TTYH2 – Protein tweety homolog, Sus scrofa

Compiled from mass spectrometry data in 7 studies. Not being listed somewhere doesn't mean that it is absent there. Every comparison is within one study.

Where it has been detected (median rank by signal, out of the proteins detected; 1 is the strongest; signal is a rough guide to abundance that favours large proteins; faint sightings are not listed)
- kidney — no. 1700 of 3300 (1 study)
- pancreas — no. 2900 of 6500 (2 studies, 2700 to 3000)
- caudate nucleus — no. 2800 of 5100 (1 study)
- liver — no. 3400 of 5600 (1 study)
- anterior pituitary cells — no. 4300 of 6400 (1 study)

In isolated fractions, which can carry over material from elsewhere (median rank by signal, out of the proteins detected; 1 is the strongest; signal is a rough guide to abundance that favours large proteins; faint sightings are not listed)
- milk, extracellular vesicles — no. 67 of 280 (1 study)